**ANK3 Ankyrin 3, Felis catus**

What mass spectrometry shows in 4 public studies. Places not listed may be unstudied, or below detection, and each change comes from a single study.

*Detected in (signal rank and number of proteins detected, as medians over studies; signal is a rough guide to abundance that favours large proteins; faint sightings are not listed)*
  renal medulla  #210 of 2400 (1 study)
  renal cortex  #240 of 2600 (1 study)
  brain  #510 of 1300 (1 study)
  heart  #360 of 530 (1 study)
  skeletal muscle  #790 of 2100 (1 study)